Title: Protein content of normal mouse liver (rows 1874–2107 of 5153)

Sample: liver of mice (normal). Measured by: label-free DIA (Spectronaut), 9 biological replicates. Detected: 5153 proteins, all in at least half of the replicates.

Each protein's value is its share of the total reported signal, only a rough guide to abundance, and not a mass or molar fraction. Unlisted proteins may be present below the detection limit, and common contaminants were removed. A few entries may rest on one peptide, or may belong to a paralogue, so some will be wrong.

* Magt1 (Dolichyl-diphosphooligosaccharide--protein glycosyltransferase subunit MAGT1)  36 ppm
* Erg28 (Ergosterol biosynthetic protein 28 homolog)  36 ppm
* Pdcd5 (Programmed cell death protein 5)  36 ppm
* Vwa5a (von Willebrand factor A domain-containing protein 5A)  36 ppm
* Tmem256 (Transmembrane protein 256)  36 ppm
* Eif1 (Eukaryotic translation initiation factor 1)  36 ppm
* Tbk1 (Serine/threonine-protein kinase TBK1)  36 ppm, seen in 8 of 9
* Gpld1 (Phosphatidylinositol-glycan-specific phospholipase D)  36 ppm
* Gsdmd (Gasdermin-D)  36 ppm
* Memo1 (Protein MEMO1)  36 ppm
* C8a (Complement component C8 alpha chain)  36 ppm
* Sec62 (Translocation protein SEC62)  36 ppm
* Raly (RNA-binding protein Raly)  36 ppm
* Adss1 (Adenylosuccinate synthetase isozyme 1)  36 ppm
* Wdr82 (WD repeat-containing protein 82)  36 ppm
* Pdk1 ([Pyruvate dehydrogenase (acetyl-transferring)] kinase isozyme 1, mitochondrial)  36 ppm
* Nudcd2 (NudC domain-containing protein 2)  36 ppm
* Pdlim5 (PDZ and LIM domain protein 5)  36 ppm
* Uchl3 (Ubiquitin carboxyl-terminal hydrolase isozyme L3)  36 ppm
* Tgfbi (Transforming growth factor-beta-induced protein ig-h3)  36 ppm
* Nans (N-acetylneuraminate-9-phosphate synthase)  35 ppm
* Anxa11 (Annexin A11)  35 ppm
* Habp4 (Intracellular hyaluronan-binding protein 4)  35 ppm
* Gart (Trifunctional purine biosynthetic protein adenosine-3)  35 ppm
* Nedd4 (E3 ubiquitin-protein ligase NEDD4)  35 ppm
* Casp3 (Caspase-3)  35 ppm
* Cd99 (CD99 antigen)  35 ppm
* Slc25a45 (Solute carrier family 25 member 45)  35 ppm
* Coro7 (Coronin-7)  35 ppm
* L3hypdh (Trans-L-3-hydroxyproline dehydratase)  35 ppm
* Nudt21 (Cleavage and polyadenylation specificity factor subunit 5)  35 ppm
* Cops2 (COP9 signalosome complex subunit 2)  35 ppm
* Ghitm (Growth hormone-inducible transmembrane protein)  35 ppm
* Mix23 (Protein MIX23)  35 ppm
* Wars1 (Tryptophan--tRNA ligase, cytoplasmic)  35 ppm
* Ruvbl2 (RuvB-like 2)  35 ppm
* Hic2 (Hypermethylated in cancer 2 protein)  35 ppm
* Snrpa1 (U2 small nuclear ribonucleoprotein A')  35 ppm
* Nat8f3 (N-acetyltransferase family 8 member 3)  35 ppm
* Colgalt1 (Procollagen galactosyltransferase 1)  35 ppm
* Rbm47 (RNA-binding protein 47)  35 ppm
* Cyp4b1 (Cytochrome P450 4B1)  35 ppm
* Npepps (Puromycin-sensitive aminopeptidase)  35 ppm
* Tm9sf4 (Transmembrane 9 superfamily member 4)  35 ppm
* Ufd1 (Ubiquitin recognition factor in ER-associated degradation protein 1)  35 ppm
* Eif3h (Eukaryotic translation initiation factor 3 subunit H)  35 ppm
* Unc13d (Protein unc-13 homolog D)  35 ppm
* Mtap (S-methyl-5'-thioadenosine phosphorylase)  34 ppm
* Aimp2 (Aminoacyl tRNA synthase complex-interacting multifunctional protein 2)  34 ppm
* Xpnpep1 (Xaa-Pro aminopeptidase 1)  34 ppm
* Cdipt (CDP-diacylglycerol--inositol 3-phosphatidyltransferase)  34 ppm
* Ube2e3/Ube2e2 (Ubiquitin-conjugating enzyme E2 E3)  34 ppm
* Sorbs1 (Sorbin and SH3 domain-containing protein 1)  34 ppm
* Ldah (Lipid droplet-associated hydrolase)  34 ppm
* Rtn4ip1 (NAD(P)H oxidoreductase RTN4IP1, mitochondrial)  34 ppm
* Tmem214 (Transmembrane protein 214)  34 ppm
* Apoa2 (Apolipoprotein A-II)  34 ppm
* Nolc1 (Nucleolar and coiled-body phosphoprotein 1)  34 ppm
* Des (Desmin)  34 ppm
* Cul1 (Cullin-1)  34 ppm
* Ppm1a (Protein phosphatase 1A)  34 ppm
* Cars1 (Cysteine--tRNA ligase, cytoplasmic)  34 ppm
* Snx9 (Sorting nexin-9)  34 ppm
* Tmem167a (Protein kish-A)  34 ppm
* Ermp1 (Endoplasmic reticulum metallopeptidase 1)  34 ppm
* Copg2 (Coatomer subunit gamma-2)  34 ppm
* Plpp3 (Phospholipid phosphatase 3)  34 ppm
* Srr (Serine racemase)  34 ppm
* Snrpa (U1 small nuclear ribonucleoprotein A)  34 ppm
* Ugt1a2 (UDP-glucuronosyltransferase 1-2)  34 ppm
* Actr1b (Beta-centractin)  33 ppm
* Cops3 (COP9 signalosome complex subunit 3)  33 ppm
* Cldn3 (Claudin-3)  33 ppm
* Alyref2 (Aly/REF export factor 2)  33 ppm
* Tnpo1 (Transportin-1)  33 ppm
* Sgpl1 (Sphingosine-1-phosphate lyase 1)  33 ppm
* Snrpb/Snrpn (Small nuclear ribonucleoprotein-associated protein B)  33 ppm
* Pafah2 (Platelet-activating factor acetylhydrolase 2, cytoplasmic)  33 ppm
* Faf2 (FAS-associated factor 2)  33 ppm
* Gnpda1 (Glucosamine-6-phosphate deaminase 1)  33 ppm
* Elovl2 (Very long chain fatty acid elongase 2)  33 ppm
* Mindy1 (Ubiquitin carboxyl-terminal hydrolase MINDY-1)  33 ppm
* Pkp3 (Plakophilin-3)  33 ppm, seen in 8 of 9
* Ggact (Gamma-glutamylaminecyclotransferase)  33 ppm
* Hexb (Beta-hexosaminidase subunit beta)  33 ppm
* Acot8 (Acyl-coenzyme A thioesterase 8)  33 ppm
* Get3 (ATPase GET3)  33 ppm
* Ociad2 (OCIA domain-containing protein 2)  33 ppm
* Pdcd4 (Programmed cell death protein 4)  33 ppm
* Aarsd1 (Alanyl-tRNA editing protein Aarsd1)  33 ppm
* Pex5 (Peroxisomal targeting signal 1 receptor)  33 ppm
* Rbp1 (Retinol-binding protein 1)  33 ppm
* Itga2b (Integrin alpha-IIb)  33 ppm
* Afg3l1 (Mitochondrial inner membrane m-AAA protease component AFG3L1)  33 ppm
* S100a13 (Protein S100-A13)  33 ppm
* Mrpl21 (Large ribosomal subunit protein bL21m)  33 ppm
* Sec61g (Protein transport protein Sec61 subunit gamma)  33 ppm
* Apoc4 (Apolipoprotein C-IV)  33 ppm
* Mylk (Myosin light chain kinase, smooth muscle)  33 ppm
* Drg1 (Developmentally-regulated GTP-binding protein 1)  33 ppm
* Slc6a13 (Sodium- and chloride-dependent GABA transporter 2)  33 ppm
* Hdac1 (Histone deacetylase 1)  33 ppm
* Htra2 (Serine protease HTRA2, mitochondrial)  33 ppm
* Plaa (Phospholipase A-2-activating protein)  32 ppm
* Gnas (Guanine nucleotide-binding protein G(s) subunit alpha isoforms short)  32 ppm
* Dhrs7b (Dehydrogenase/reductase SDR family member 7B)  32 ppm
* Fbxw11 (F-box/WD repeat-containing protein 11)  32 ppm
* Inhca (Inhibitor of carbonic anhydrase)  32 ppm
* Tlcd4 (TLC domain-containing protein 4)  32 ppm
* Mtch1 (Mitochondrial carrier homolog 1)  32 ppm
* Ptgr1 (Prostaglandin reductase 1)  32 ppm
* Epb41 (Protein 4.1)  32 ppm
* Snrpd1 (Small nuclear ribonucleoprotein Sm D1)  32 ppm
* Psip1 (PC4 and SFRS1-interacting protein)  32 ppm
* Paqr9 (Membrane progesterone receptor epsilon)  32 ppm
* Ccdc93 (Coiled-coil domain-containing protein 93)  32 ppm
* Them4 (Acyl-coenzyme A thioesterase THEM4)  32 ppm
* Rexo2 (Oligoribonuclease, mitochondrial)  32 ppm
* Luc7l (Putative RNA-binding protein Luc7-like 1)  32 ppm
* Sec11c (Signal peptidase complex catalytic subunit SEC11C)  32 ppm
* Arl8b (ADP-ribosylation factor-like protein 8B)  32 ppm
* Rac2 (Ras-related C3 botulinum toxin substrate 2)  32 ppm
* Map4 (Microtubule-associated protein 4)  32 ppm
* Acin1 (Apoptotic chromatin condensation inducer in the nucleus)  32 ppm
* Mrpl38 (Large ribosomal subunit protein mL38)  32 ppm
* Ssbp1 (Single-stranded DNA-binding protein, mitochondrial)  32 ppm
* Alg5 (Dolichyl-phosphate beta-glucosyltransferase)  32 ppm
* Gatd1 (Glutamine amidotransferase-like class 1 domain-containing protein 1)  32 ppm
* Ccar2 (Cell cycle and apoptosis regulator protein 2)  32 ppm
* Nlrx1 (NLR family member X1)  32 ppm
* Acot7 (Cytosolic acyl coenzyme A thioester hydrolase)  32 ppm
* Rnf213 (E3 ubiquitin-protein ligase RNF213)  32 ppm
* Btf3 (Transcription factor BTF3)  32 ppm
* Nap1l4 (Nucleosome assembly protein 1-like 4)  32 ppm
* Btd (Biotinidase)  32 ppm
* Lum (Lumican)  32 ppm
* Ctss (Cathepsin S)  32 ppm
* Cnn3 (Calponin-3)  32 ppm
* Btnl9 (Butyrophilin-like protein 9)  32 ppm
* Gmfb (Glia maturation factor beta)  32 ppm
* Vps4b (Vacuolar protein sorting-associated protein 4B)  32 ppm
* Cops7a (COP9 signalosome complex subunit 7a)  32 ppm
* Rbm39 (RNA-binding protein 39)  31 ppm
* Tns3 (Tensin-3)  31 ppm
* Ptpa (Serine/threonine-protein phosphatase 2A activator)  31 ppm
* Snx12 (Sorting nexin-12)  31 ppm
* Cd47 (Leukocyte surface antigen CD47)  31 ppm
* Api5 (Apoptosis inhibitor 5)  31 ppm
* Vps52 (Vacuolar protein sorting-associated protein 52 homolog)  31 ppm, seen in 8 of 9
* Slc25a23 (Mitochondrial adenyl nucleotide antiporter SLC25A23)  31 ppm
* Nln (Neurolysin, mitochondrial)  31 ppm
* Hsph1 (Heat shock protein 105 kDa)  31 ppm
* Ube2m (NEDD8-conjugating enzyme Ubc12)  31 ppm
* Pym1 (Partner of Y14 and mago)  31 ppm
* Abhd11 (sn-1-specific diacylglycerol lipase ABHD11)  31 ppm
* Eif4g3 (Eukaryotic translation initiation factor 4 gamma 3)  31 ppm
* Alcam (CD166 antigen)  31 ppm
* Ptcd3 (Small ribosomal subunit protein mS39)  31 ppm
* Ergic1 (Endoplasmic reticulum-Golgi intermediate compartment protein 1)  31 ppm
* Pafah1b2 (Platelet-activating factor acetylhydrolase IB subunit alpha2)  31 ppm
* Prkaa2 (5'-AMP-activated protein kinase catalytic subunit alpha-2)  31 ppm
* Dlg1 (Disks large homolog 1)  31 ppm
* Ndufb1 (NADH dehydrogenase [ubiquinone] 1 beta subcomplex subunit 1)  31 ppm
* Mug2 (Murinoglobulin-2)  31 ppm
* Fkbp5 (Peptidyl-prolyl cis-trans isomerase FKBP5)  31 ppm
* Septin3 (Neuronal-specific septin-3)  31 ppm
* Larp4 (La-related protein 4)  31 ppm
* Nt5c (5'(3')-deoxyribonucleotidase, cytosolic type)  31 ppm
* Dkc1 (H/ACA ribonucleoprotein complex subunit DKC1)  31 ppm
* Galk2 (N-acetylgalactosamine kinase)  31 ppm
* Uba5 (Ubiquitin-like modifier-activating enzyme 5)  31 ppm
* Zfp60 (Zinc finger protein 60)  31 ppm, seen in 8 of 9
* Orm1 (Alpha-1-acid glycoprotein 1)  31 ppm
* Acnat1 (Acyl-coenzyme A amino acid N-acyltransferase 1)  30 ppm
* Prpsap2 (Phosphoribosyl pyrophosphate synthase-associated protein 2)  30 ppm
* Mmaa (Methylmalonic aciduria type A homolog, mitochondrial)  30 ppm
* Adsl (Adenylosuccinate lyase)  30 ppm
* Vps25 (Vacuolar protein-sorting-associated protein 25)  30 ppm
* Smg1 (Serine/threonine-protein kinase SMG1)  30 ppm, seen in 8 of 9
* Hnrnpdl (Heterogeneous nuclear ribonucleoprotein D-like)  30 ppm
* Usp9x (Ubiquitin carboxyl-terminal hydrolase 9X)  30 ppm
* Itpa (Inosine triphosphate pyrophosphatase)  30 ppm
* Babam1 (BRISC and BRCA1-A complex member 1)  30 ppm
* Dcaf8 (DDB1- and CUL4-associated factor 8)  30 ppm
* Mrpl45 (Large ribosomal subunit protein mL45)  30 ppm
* Plin3 (Perilipin-3)  30 ppm
* Fam234a (Protein FAM234A)  30 ppm
* Csnk1d (Casein kinase I isoform delta)  30 ppm
* Alyref (THO complex subunit 4)  30 ppm
* Vma21 (Vacuolar ATPase assembly integral membrane protein Vma21)  30 ppm
* Rhot1 (Mitochondrial Rho GTPase 1)  30 ppm
* Dap (Death-associated protein 1)  30 ppm
* Naa30 (N-alpha-acetyltransferase 30)  30 ppm
* Hpgd (15-hydroxyprostaglandin dehydrogenase [NAD(+)])  30 ppm
* Ap1s1 (AP-1 complex subunit sigma-1A)  30 ppm
* Kdelr1 (ER lumen protein-retaining receptor 1)  30 ppm
* Luc7l2 (Putative RNA-binding protein Luc7-like 2)  30 ppm
* Gba1 (Lysosomal acid glucosylceramidase)  30 ppm
* Coq7 (NADPH-dependent 3-demethoxyubiquinone 3-hydroxylase, mitochondrial)  30 ppm
* Gfm2 (Ribosome-releasing factor 2, mitochondrial)  30 ppm
* Mbnl1 (Muscleblind-like protein 1)  30 ppm
* Pef1 (Peflin)  30 ppm
* Pex14 (Peroxisomal membrane protein PEX14)  29 ppm
* Fgfr1op2 (FGFR1 oncogene partner 2 homolog)  29 ppm
* Uap1l1 (UDP-N-acetylhexosamine pyrophosphorylase-like protein 1)  29 ppm
* Opa3 (Optic atrophy 3 protein homolog)  29 ppm
* Cct6b (T-complex protein 1 subunit zeta-2)  29 ppm
* Chordc1 (Cysteine and histidine-rich domain-containing protein 1)  29 ppm
* Ddx3y (ATP-dependent RNA helicase DDX3Y)  29 ppm
* Gnb1 (Guanine nucleotide-binding protein G(I)/G(S)/G(T) subunit beta-1)  29 ppm
* Nudt5 (ADP-sugar pyrophosphatase)  29 ppm
* Gas2 (Growth arrest-specific protein 2)  29 ppm
* Cdc37 (Hsp90 co-chaperone Cdc37)  29 ppm
* Atp13a1 (Endoplasmic reticulum transmembrane helix translocase)  29 ppm
* Emc8 (ER membrane protein complex subunit 8)  29 ppm
* Ubac2 (Ubiquitin-associated domain-containing protein 2)  29 ppm, seen in 8 of 9
* Pabpn1 (Polyadenylate-binding protein 2)  29 ppm
* Ptpra (Receptor-type tyrosine-protein phosphatase alpha)  29 ppm
* Cyfip1 (Cytoplasmic FMR1-interacting protein 1)  29 ppm
* Bet1 (BET1 homolog)  29 ppm
* Pfkl (ATP-dependent 6-phosphofructokinase, liver type)  29 ppm
* Eif2b4 (Translation initiation factor eIF2B subunit delta)  29 ppm
* Txn2 (Thioredoxin, mitochondrial)  29 ppm
* Apip (Methylthioribulose-1-phosphate dehydratase)  29 ppm
* Creld2 (Protein disulfide isomerase Creld2)  29 ppm
* Tmem11 (Transmembrane protein 11, mitochondrial)  29 ppm
* Ei24 (Etoposide-induced protein 2.4)  29 ppm
* Lmf1 (Lipase maturation factor 1)  29 ppm
* Cab39 (Calcium-binding protein 39)  29 ppm
* Dcun1d1 (DCN1-like protein 1)  29 ppm
* Map2k1 (Dual specificity mitogen-activated protein kinase kinase 1)  29 ppm
* Mocs1 (Molybdenum cofactor biosynthesis protein 1)  28 ppm
* Mybbp1a (Myb-binding protein 1A)  28 ppm
* Sgta (Small glutamine-rich tetratricopeptide repeat-containing protein alpha)  28 ppm